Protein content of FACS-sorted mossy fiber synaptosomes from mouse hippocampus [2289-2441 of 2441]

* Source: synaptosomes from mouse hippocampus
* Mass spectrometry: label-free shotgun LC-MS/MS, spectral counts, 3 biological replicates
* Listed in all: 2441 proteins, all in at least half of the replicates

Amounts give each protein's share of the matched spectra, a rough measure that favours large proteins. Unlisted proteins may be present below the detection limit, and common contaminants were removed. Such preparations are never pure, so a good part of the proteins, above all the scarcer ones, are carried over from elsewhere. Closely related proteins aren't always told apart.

Rank,Symbol,Abundance (ppm),Known location
2289,Ogfrl1,27,
2290,Magi1,27,cytoplasm and cell membrane
2291,Gipc1,25,cytoplasm and membrane
2292,Hnrnpl,25,nucleus and nucleoplasm
2293,Kcmf1,25,cytoplasm and late endosome
2294,Tsnax,25,cytoplasm and perinuclear region
2295,Hip1,25,cytoplasm and nucleus
2296,Tmem126a,24,mitochondrion
2297,Mrpl37,24,mitochondrion
2298,Syap1,24,cytoplasm and perinuclear region
2299,Adhfe1,24,mitochondrion
2300,Mrpl19,24,mitochondrion
2301,Crkl,24,
2302,Atp5f1e,24,mitochondrion
2303,M6pr,24,lysosome
2304,Rbbp9,24,
2305,Tamm41,24,mitochondrion
2306,Tmem9,24,lysosome and late endosome membrane
2307,Prkag1,24,
2308,Bcat2,24,mitochondrion
2309,Gnpda1,24,cytoplasm
2310,Vkorc1l1,24,endoplasmic reticulum
2311,Cnnm2,24,cell membrane
2312,Sacs,24,cytoplasm
2313,Akt3,24,nucleus and cytoplasm
2314,Vps37c,24,late endosome membrane
2315,Cers1,24,endoplasmic reticulum
2316,Lmnb2,24,nucleus
2317,Vps33b,24,late endosome membrane and lysosome
2318,Prune2,24,cytoplasm
2319,Gorasp2,24,Golgi and endoplasmic reticulum
2320,Hnrnpa0,24,nucleus
2321,Atxn2l,21,membrane and cytoplasm
2322,Aip,21,cytoplasm
2323,Ciapin1,21,cytoplasm and nucleus
2324,Tsc1,21,lysosome and cytoplasm
2325,Rps9,21,cytoplasm and nucleus
2326,Prr7,21,cell membrane and postsynaptic cell membrane
2327,Rsu1,21,
2328,Rpl21,21,cytoplasm and cytosol
2329,Rps26,21,cytoplasm and cytosol
2330,Coq7,21,mitochondrion
2331,Sirt3,21,mitochondrion and cytoplasm
2332,S1pr1,21,cell membrane and endosome
2333,Kcnc3,21,cell membrane and presynaptic cell membrane
2334,Dctn6,21,cytoplasm and cytoskeleton
2335,Flii,21,nucleus and cytoplasm
2336,Neto1,21,membrane and postsynaptic density membrane
2337,C1qtnf4,21,secreted
2338,Fn3krp,21,
2339,Uba6,21,
2340,Oscp1,21,basal cell membrane
2341,Sorl1,21,Golgi and endosome membrane
2342,Rpl22,21,cytoplasm
2343,C1ql3,21,secreted
2344,Dock11,21,
2345,Lysmd1,21,
2346,Ubap2l,21,nucleus and chromosome
2347,Slit1,21,secreted
2348,Pafah1b3,21,cytoplasm
2349,Gfra1,21,cell membrane and Golgi
2350,Ap3s2,21,Golgi and cytoplasmic vesicle membrane
2351,Pdpk1,21,cytoplasm and nucleus
2352,Dhodh,21,mitochondrion
2353,Acbd6,21,cytoplasm and nucleus
2354,S100a1,21,cytoplasm and sarcoplasmic reticulum
2355,Chmp7,21,cytoplasm and nucleus
2356,G6pdx,21,cytoplasm and cytosol
2357,Fuom,21,
2358,Ndufa3,21,mitochondrion
2359,Nudt16,21,nucleus and nucleolus
2360,Coq8a,21,mitochondrion
2361,Vti1b,21,early endosome membrane and late endosome membrane
2362,Spcs2,21,endoplasmic reticulum
2363,Uba3,20,
2364,Ppt1,20,lysosome and secreted
2365,Bag3,20,nucleus and cytoplasm
2366,Mrpl13,20,mitochondrion
2367,Cmbl,20,cytoplasm and cytosol
2368,Eif4a1,20,cytoplasm and perinuclear region
2369,Bles03,20,
2370,Ddhd2,20,cytoplasm and cytosol
2371,Ostf1,20,cytoplasm
2372,Trim9,20,cytoplasm and cell projection
2373,Vbp1,20,cytoplasm and nucleus
2374,Arrb1,20,cytoplasm and nucleus
2375,Mrpl2,20,mitochondrion
2376,Rps25,20,cytoplasm
2377,Herc4,20,cytoplasm and cytosol
2378,Get4,20,cytoplasm and cytosol
2379,Sco2,20,mitochondrion
2380,Slc25a19,20,mitochondrion
2381,Mrps7,20,mitochondrion
2382,Chid1,20,secreted and lysosome
2383,Abhd10,20,mitochondrion
2384,Lamtor2,20,late endosome membrane and lysosome
2385,Dguok,20,mitochondrion and cytoplasm
2386,Tppp3,20,cytoplasm and cytoskeleton
2387,Mrpl14,20,mitochondrion
2388,Nras/Hras,20,cell membrane and Golgi
2389,Gng4,20,cell membrane
2390,Mat2b,20,
2391,Fdx2,20,mitochondrion
2392,Rasgrp1,20,cytoplasm and cytosol
2393,Cldn10,20,cell junction and tight junction
2394,Timmdc1,20,mitochondrion
2395,Acp6,20,mitochondrion
2396,Prmt1,20,nucleus and nucleoplasm
2397,Rab3d,20,cell membrane
2398,Sidt1,20,membrane
2399,Snap23,20,cell membrane and synapse
2400,Lzic,20,
2401,Rhog,20,cell membrane
2402,Rb1cc1,20,nucleus and cytoplasm
2403,Atg7,20,cytoplasm and preautophagosomal structure
2404,Selenof,20,endoplasmic reticulum
2405,Chmp3,20,cytoplasm and cytosol
2406,Aplp1,20,cell membrane and cytoplasm
2407,Ccdc136,20,cytoplasmic vesicle and secretory vesicle
2408,Mrpl10,20,mitochondrion
2409,Ssr4,20,endoplasmic reticulum
2410,Ube2v2,20,
2411,Rps15,20,cytoplasm
2412,Dnm2,20,cytoplasm and cytoskeleton
2413,Glrx,20,cytoplasm
2414,Rps23,20,cytoplasm and cytosol
2415,Synj2bp,20,mitochondrion and cytoplasm
2416,Ddrgk1,20,endoplasmic reticulum
2417,Pdzd11,20,cytoplasm and cell junction
2418,Rtn4rl2,20,cell membrane and membrane raft
2419,Czib,20,
2420,Ero1a,20,endoplasmic reticulum and Golgi
2421,Eif3a,20,cytoplasm and cytoskeleton
2422,Ruvbl2,20,nucleus and nucleoplasm
2423,Gabarapl1,20,cytoplasmic vesicle and autophagosome
2424,Lyplal1,20,cytoplasm and cytosol
2425,Agpat4,20,endoplasmic reticulum
2426,Adcyap1r1,20,cell membrane
2427,Fgf1,20,secreted and cytoplasm
2428,Ube2d3/Ube2d2,20,cell membrane and endosome membrane
2429,Lpgat1,20,endoplasmic reticulum
2430,Cryz,20,cytoplasm
2431,Kifbp,20,cytoplasm and cytoskeleton
2432,Fgfr1,20,cell membrane and nucleus
2433,Kcnc1,20,cell membrane and cell projection
2434,Prdx4,20,cytoplasm and endoplasmic reticulum
2435,Vwa5a,20,
2436,Fibcd1,20,membrane
2437,Rps24,20,cytoplasm and nucleus
2438,Lnpep,20,cell membrane and endomembrane system
2439,Septin4,20,cytoplasm and cell projection
2440,Kif21b,20,cytoplasm and cytoskeleton
2441,Mrpl24,20,mitochondrion